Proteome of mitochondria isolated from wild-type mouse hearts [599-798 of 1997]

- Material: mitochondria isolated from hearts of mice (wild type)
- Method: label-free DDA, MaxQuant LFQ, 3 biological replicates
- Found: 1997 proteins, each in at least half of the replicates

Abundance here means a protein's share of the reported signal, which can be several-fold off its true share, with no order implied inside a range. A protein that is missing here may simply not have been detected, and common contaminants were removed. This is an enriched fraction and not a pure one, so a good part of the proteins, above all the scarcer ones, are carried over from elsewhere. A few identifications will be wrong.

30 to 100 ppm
Gene name	Accession	Protein name	Known location
Acad8	Q9D7B6	Isobutyryl-CoA dehydrogenase, mitochondrial	mitochondrion
Acot9/Acot10	Q9R0X4	Acyl-coenzyme A thioesterase 9, mitochondrial	mitochondrion
Adss1	P28650	Adenylosuccinate synthetase isozyme 1	cytoplasm and membrane
Aldh1l2	Q8K009	Mitochondrial 10-formyltetrahydrofolate dehydrogenase	mitochondrion
Aoc3	O70423	Amine oxidase [copper-containing] 3	cell membrane
Ap2b1	Q9DBG3	AP-2 complex subunit beta	cell membrane and membrane
Arl8b	Q9CQW2	ADP-ribosylation factor-like protein 8B	late endosome membrane and lysosome
Arpc2	Q9CVB6	Actin-related protein 2/3 complex subunit 2	cytoplasm and cytoskeleton
Asph	Q8BSY0	Aspartyl/asparaginyl beta-hydroxylase	endoplasmic reticulum and sarcoplasmic reticulum membrane
Atl3	Q91YH5	Atlastin-3	endoplasmic reticulum
Auh	Q9JLZ3	Methylglutaconyl-CoA hydratase, mitochondrial	mitochondrion
Bag3	Q9JLV1	BAG family molecular chaperone regulator 3	nucleus and cytoplasm
Bcap31	Q61335	B-cell receptor-associated protein 31	endoplasmic reticulum
Bcl2l13	P59017	Bcl-2-like protein 13	mitochondrion
Bin2	D3Z6Q9	Bridging integrator 2	cytoplasm and cell projection
Blvrb	Q923D2	Flavin reductase (NADPH)	cytoplasm
Bphl	Q8R164	Serine hydrolase BPHL	mitochondrion
Ca1	P13634	Carbonic anhydrase 1	cytoplasm
Ca3	P16015	Carbonic anhydrase 3	cytoplasm
Cacna2d1	O08532	Voltage-dependent calcium channel subunit alpha-2/delta-1	membrane and cell membrane
Calu	O35887	Calumenin	endoplasmic reticulum and Golgi
Cand1	Q6ZQ38	Cullin-associated NEDD8-dissociated protein 1	cytoplasm and nucleus
Capn5	O08688	Calpain-5	
Capza2	P47754	F-actin-capping protein subunit alpha-2	
Cav3	P51637	Caveolin-3	Golgi and cell membrane
Cct3	P80318	T-complex protein 1 subunit gamma	cytoplasm
Cct4	P80315	T-complex protein 1 subunit delta	cytoplasm and melanosome
Cct5	P80316	T-complex protein 1 subunit epsilon	cytoplasm and cytoskeleton
Cct6a	P80317	T-complex protein 1 subunit zeta	cytoplasm
Cct7	P80313	T-complex protein 1 subunit eta	cytoplasm
Cdh2	P15116	Cadherin-2	cell membrane and sarcolemma
Cisd2	Q9CQB5	CDGSH iron-sulfur domain-containing protein 2	endoplasmic reticulum and mitochondrion
Cma1	P21844	Chymase	secreted and cytoplasmic granule
Col15a1	O35206	Collagen alpha-1(XV) chain	secreted and extracellular space
Coq5	Q9CXI0	2-methoxy-6-polyprenyl-1,4-benzoquinol methylase, mitochondrial	mitochondrion
Coq6	Q8R1S0	Ubiquinone biosynthesis monooxygenase COQ6, mitochondrial	mitochondrion and Golgi
Coq7	P97478	NADPH-dependent 3-demethoxyubiquinone 3-hydroxylase, mitochondrial	mitochondrion
Cox20	Q9D7J4	Cytochrome c oxidase assembly protein COX20, mitochondrial	mitochondrion
Cox7a2l	Q61387	Cytochrome c oxidase subunit 7A2-like, mitochondrial	mitochondrion
Cpox	P36552	Oxygen-dependent coproporphyrinogen-III oxidase, mitochondrial	mitochondrion
Crip2	Q9DCT8	Cysteine-rich protein 2	
Ctnnb1	Q02248	Catenin beta-1	cytoplasm and nucleus
Cttn	Q60598	Src substrate cortactin	cytoplasm and cytoskeleton
Cyb5b	Q9CQX2	Cytochrome b5 type B	mitochondrion
Daam1	Q8BPM0	Disheveled-associated activator of morphogenesis 1	cytoplasm and cytoskeleton
Dars1	Q922B2	Aspartate--tRNA ligase, cytoplasmic	cytoplasm
Ddost	O54734	Dolichyl-diphosphooligosaccharide--protein glycosyltransferase 48 kDa subunit	endoplasmic reticulum
Dglucy	Q8BH86	D-glutamate cyclase, mitochondrial	mitochondrion
Dhodh	O35435	Dihydroorotate dehydrogenase (quinone), mitochondrial	mitochondrion
Dmac2l	Q9CRA7	ATP synthase subunit s, mitochondrial	mitochondrion
Dnaja2	Q9QYJ0	DnaJ homolog subfamily A member 2	membrane
Dnaja3	Q99M87	DnaJ homolog subfamily A member 3, mitochondrial	mitochondrion and cytoplasm
Dnajb4	Q9D832	DnaJ homolog subfamily B member 4	cytoplasm and cell membrane
Dnm1l	Q8K1M6	Dynamin-1-like protein	cytoplasm and cytosol
Dnm2	P39054	Dynamin-2	cytoplasm and cytoskeleton
Dync1li1	Q8R1Q8	Cytoplasmic dynein 1 light intermediate chain 1	cytoplasm and chromosome
Ecsit	Q9QZH6	Evolutionarily conserved signaling intermediate in Toll pathway, mitochondrial	cytoplasm and nucleus
Eif4a1	P60843	Eukaryotic initiation factor 4A-I	cytoplasm and perinuclear region
Ermap	Q9JLN5	Erythroid membrane-associated protein	cell membrane and cytoplasm
F13a1	Q8BH61	Coagulation factor XIII A chain	cytoplasm and secreted
Fahd1	Q8R0F8	Oxaloacetate tautomerase FAHD1, mitochondrial	mitochondrion and cytoplasm
Gcdh	Q60759	Glutaryl-CoA dehydrogenase, mitochondrial	mitochondrion
Ghitm	Q91VC9	Growth hormone-inducible transmembrane protein	mitochondrion
Glod4	Q9CPV4	Glyoxalase domain-containing protein 4	mitochondrion
Gls	D3Z7P3	Glutaminase kidney isoform, mitochondrial	mitochondrion and cytoplasm
Gnaq	P21279	Guanine nucleotide-binding protein G(q) subunit alpha	cell membrane and Golgi
Gng12	Q9DAS9	Guanine nucleotide-binding protein G(I)/G(S)/G(O) subunit gamma-12	cell membrane
Gpx4	O70325	Phospholipid hydroperoxide glutathione peroxidase GPX4	mitochondrion and cytoplasm
Grpel1	Q99LP6	GrpE protein homolog 1, mitochondrial	mitochondrion
Hhatl	Q9D1G3	Protein-cysteine N-palmitoyltransferase HHAT-like protein	endoplasmic reticulum
Hint2	Q9D0S9	Adenosine 5'-monophosphoramidase HINT2	mitochondrion
Hnrnpd	Q60668	Heterogeneous nuclear ribonucleoprotein D0	nucleus and cytoplasm
Hnrnpm	Q9D0E1	Heterogeneous nuclear ribonucleoprotein M	nucleus
Hnrnpu	Q8VEK3	Heterogeneous nuclear ribonucleoprotein U	nucleus and chromosome
Hsp90aa1	P07901	Heat shock protein HSP 90-alpha	nucleus and cytoplasm
Ighg1	P01868	Ig gamma-1 chain C region secreted form	secreted
Isg15	Q64339	Ubiquitin-like protein ISG15	cytoplasm and secreted
Itga7	Q61738	Integrin alpha-7	membrane
Kgd4	Q9CQX8	Alpha-ketoglutarate dehydrogenase component 4	mitochondrion
Kif5b	Q61768	Kinesin-1 heavy chain	cytoplasm and cytoskeleton
Krt8	P11679	Keratin, type II cytoskeletal 8	cytoplasm and nucleus
Ktn1	Q61595	Kinectin	endoplasmic reticulum
L2hgdh	Q91YP0	L-2-hydroxyglutarate dehydrogenase, mitochondrial	mitochondrion
Lamp1	P11438	Lysosome-associated membrane glycoprotein 1	lysosome and endosome membrane
Lap3	Q9CPY7	Cytosol aminopeptidase	cytoplasm
Lman2	Q9DBH5	Vesicular integral-membrane protein VIP36	Golgi
Macroh2a1	Q9QZQ8	Core histone macro-H2A.1	nucleus and chromosome
Map4	P27546	Microtubule-associated protein 4	cytoplasm and cytoskeleton
Mcee	Q9D1I5	Methylmalonyl-CoA epimerase, mitochondrial	mitochondrion
Mecr	Q9DCS3	Enoyl-[acyl-carrier-protein] reductase, mitochondrial	mitochondrion
Mlycd	Q99J39	Malonyl-CoA decarboxylase, mitochondrial	cytoplasm and mitochondrion
Mmrn1	B2RPV6	Multimerin-1	secreted
Mrpl38	Q8K2M0	Large ribosomal subunit protein mL38	mitochondrion
Mrpl41	Q9CQN7	Large ribosomal subunit protein mL41	mitochondrion
Msn	P26041	Moesin	cell membrane and cytoplasm
Msrb2	Q78J03	Methionine-R-sulfoxide reductase B2, mitochondrial	mitochondrion
Mtfr1l	Q9CWE0	Mitochondrial fission regulator 1-like	mitochondrion
Mthfd1	Q922D8	C-1-tetrahydrofolate synthase, cytoplasmic	cytoplasm
Mtnd1	P03888	NADH-ubiquinone oxidoreductase chain 1	mitochondrion
Mtx1	P47802	Metaxin-1	mitochondrion
Myl1	P05977	Myosin light chain 1/3, skeletal muscle isoform	
Mylk3	Q3UIZ8	Myosin light chain kinase 3	cytoplasm
Naxe	Q8K4Z3	NAD(P)H-hydrate epimerase	mitochondrion and secreted
Ncl	P09405	Nucleolin	nucleus and nucleolus
Ndufaf2	Q59J78	NADH dehydrogenase [ubiquinone] 1 alpha subcomplex assembly factor 2	mitochondrion
Ndufb2	Q9CPU2	NADH dehydrogenase [ubiquinone] 1 beta subcomplex subunit 2, mitochondrial	mitochondrion
Ndufv3	Q8BK30	NADH dehydrogenase [ubiquinone] flavoprotein 3, mitochondrial	mitochondrion
Nexn	Q7TPW1	Nexilin	cytoplasm and cytoskeleton
Nfs1	Q9Z1J3	Cysteine desulfurase	mitochondrion
Nherf2	Q9JHL1	Na(+)/H(+) exchange regulatory cofactor NHE-RF2	endomembrane system and nucleus
Pacsin2	Q9WVE8	Protein kinase C and casein kinase substrate in neurons protein 2	cytoplasm and cytoskeleton
Pam16	Q9CQV1	Mitochondrial import inner membrane translocase subunit TIM16	mitochondrion
Pcbp1	P60335	Poly(rC)-binding protein 1	nucleus and cytoplasm
Pdcd6ip	Q9WU78	Programmed cell death 6-interacting protein	cytoplasm and cytosol
Pdia6	Q922R8	Protein disulfide-isomerase A6	endoplasmic reticulum and cell membrane
Pdk1	Q8BFP9	[Pyruvate dehydrogenase (acetyl-transferring)] kinase isozyme 1, mitochondrial	mitochondrion
Pebp1	P70296	Phosphatidylethanolamine-binding protein 1	cytoplasm
Perm1	Q149B8	PGC-1 and ERR-induced regulator in muscle protein 1	cytoplasm and nucleus
Pgrmc2	Q80UU9	Membrane-associated progesterone receptor component 2	membrane and nucleus
Pitrm1	Q8K411	Presequence protease, mitochondrial	mitochondrion
Podxl	Q9R0M4	Podocalyxin	apical cell membrane and cell projection
Ppp2r1a	Q76MZ3	Serine/threonine-protein phosphatase 2A 65 kDa regulatory subunit A alpha isoform	cytoplasm and nucleus
Prodh	Q9WU79	Proline dehydrogenase 1, mitochondrial	mitochondrion
Psme1	P97371	Proteasome activator complex subunit 1	
Ptgis	O35074	Prostacyclin synthase	endoplasmic reticulum
Ptgr3	Q8BGC4	Prostaglandin reductase-3	peroxisome
Ptgs1	P22437	Prostaglandin G/H synthase 1	microsome membrane and endoplasmic reticulum
Rab12	P35283	Ras-related protein Rab-12	recycling endosome membrane and lysosome
Rab18	P35293	Ras-related protein Rab-18	endoplasmic reticulum and Golgi
Rab21	P35282	Ras-related protein Rab-21	endoplasmic reticulum and Golgi
Rala	P63321	Ras-related protein Ral-A	cell membrane and cleavage furrow
Ran/Rasl2-9	P62827	GTP-binding nuclear protein Ran	nucleus and cytoplasm
Rdh13	Q8CEE7	Retinol dehydrogenase 13	mitochondrion
Rmdn1	Q9DCV4	Regulator of microtubule dynamics protein 1	cytoplasm and cytoskeleton
Rpl13a	P19253	Large ribosomal subunit protein uL13	cytoplasm
Rpl15	Q9CZM2	Large ribosomal subunit protein eL15	cytoplasm
Rpl17	Q9CPR4	Large ribosomal subunit protein uL22	cytoplasm
Rpl23	P62830	Large ribosomal subunit protein uL14	cytoplasm
Rpl24	Q8BP67	Large ribosomal subunit protein eL24	cytoplasm
Rpl27a	P14115	Large ribosomal subunit protein uL15	cytoplasm
Rpl35a	O55142	Large ribosomal subunit protein eL33	cytoplasm
Rpl5	P47962	Large ribosomal subunit protein uL18	cytoplasm and nucleus
Rplp2	P99027	Large ribosomal subunit protein P2	
Rps10	P63325	Small ribosomal subunit protein eS10	cytoplasm and nucleus
Rps12	P63323	Small ribosomal subunit protein eS12	nucleus and nucleolus
Rps13	P62301	Small ribosomal subunit protein uS15	cytoplasm and nucleus
Rps16	P14131	Small ribosomal subunit protein uS9	cytoplasm and nucleus
Rps7	P62082	Small ribosomal subunit protein eS7	cytoplasm and cytoskeleton
Rras	P10833	Ras-related protein R-Ras	cell membrane
Rtn3	Q9ES97	Reticulon-3	endoplasmic reticulum and Golgi
S100a10	P08207	Protein S100-A10	
Sacm1l	Q9EP69	Phosphatidylinositol-3-phosphatase SAC1	endoplasmic reticulum and Golgi
Scarb2	O35114	Lysosome membrane protein 2	lysosome
Sdr39u1	Q5M8N4	Epimerase family protein SDR39U1	
Selenbp1/Selenbp2	P17563	Methanethiol oxidase	nucleus and cytoplasm
Septin11	Q8C1B7	Septin-11	cytoplasm and cytoskeleton
Serbp1	Q9CY58	SERPINE1 mRNA-binding protein 1	cytoplasm and nucleus
Sfxn3	Q91V61	Sideroflexin-3	mitochondrion
Sgca	P82350	Alpha-sarcoglycan	cell membrane and sarcolemma
Sgcb	P82349	Beta-sarcoglycan	cell membrane and sarcolemma
Sgcd	P82347	Delta-sarcoglycan	cell membrane and sarcolemma
Sgcg	P82348	Gamma-sarcoglycan	cell membrane and sarcolemma
Shmt2	Q9CZN7	Serine hydroxymethyltransferase, mitochondrial	mitochondrion and cytoplasm
Slc25a1	Q8JZU2	Tricarboxylate transport protein, mitochondrial	mitochondrion
Slc25a22	Q9D6M3	Mitochondrial glutamate carrier 1	mitochondrion
Slc25a24	Q8BMD8	Mitochondrial adenyl nucleotide antiporter SLC25A24	mitochondrion
Slc29a1	Q9JIM1	Equilibrative nucleoside transporter 1	basolateral cell membrane and apical cell membrane
Snap23	O09044	Synaptosomal-associated protein 23	cell membrane and synapse
Spg7	Q3ULF4	Mitochondrial inner membrane m-AAA protease component paraplegin	mitochondrion
Ssbp1	Q9CYR0	Single-stranded DNA-binding protein, mitochondrial	mitochondrion
Ssr1	Q9CY50	Translocon-associated protein subunit alpha	endoplasmic reticulum
Stim1	P70302	Stromal interaction molecule 1	cell membrane and endoplasmic reticulum
Stip1	Q60864	Stress-induced-phosphoprotein 1	cytoplasm and nucleus
Stxbp2	Q64324	Syntaxin-binding protein 2	
Synpo2	Q91YE8	Synaptopodin-2	nucleus and cytoplasm
Taco1	Q8K0Z7	Translational activator of cytochrome c oxidase 1	mitochondrion
Tagln	P37804	Transgelin	cytoplasm
Tagln2	Q9WVA4	Transgelin-2	
Tbxas1	P36423	Thromboxane-A synthase	endoplasmic reticulum
Tcap	O70548	Telethonin	cytoplasm and myofibril
Timmdc1	Q8BUY5	Complex I assembly factor TIMMDC1, mitochondrial	mitochondrion
Tkt	P40142	Transketolase	
Tmed2	Q9R0Q3	Transmembrane emp24 domain-containing protein 2	cytoplasmic vesicle membrane and cytoplasmic vesicle
Tmem11	Q8BK08	Transmembrane protein 11, mitochondrial	mitochondrion
Tmem143	Q8VD26	Transmembrane protein 143	membrane
Tmpo	Q61029	Lamina-associated polypeptide 2, isoforms beta/delta/epsilon/gamma	nucleus and chromosome
Tomm40	Q9QYA2	Mitochondrial import receptor subunit TOM40 homolog	mitochondrion
Tomm5	B1AXP6	Mitochondrial import receptor subunit TOM5 homolog	mitochondrion
Tpm2	P58774	Tropomyosin beta chain	cytoplasm and cytoskeleton
Treml1	Q8K558	Trem-like transcript 1 protein	cell membrane and cytoplasm
Tspan33	Q8R3S2	Tetraspanin-33	cell membrane and cell junction
Ttr	P07309	Transthyretin	secreted
Txn	P10639	Thioredoxin	nucleus and cytoplasm
Uba1	Q02053	Ubiquitin-like modifier-activating enzyme 1	cytoplasm and mitochondrion
Ucp1	P12242	Mitochondrial brown fat uncoupling protein 1	mitochondrion
Uqcc2	Q9CQY6	Ubiquinol-cytochrome c reductase complex assembly factor 2	mitochondrion
Vat1	Q62465	Synaptic vesicle membrane protein VAT-1 homolog	cytoplasm and mitochondrion
Yme1l1	O88967	ATP-dependent zinc metalloprotease YME1L1	mitochondrion
Ywhab	Q9CQV8	14-3-3 protein beta/alpha	cytoplasm and melanosome
Ywhag	P61982	14-3-3 protein gamma	cytoplasm and cytosol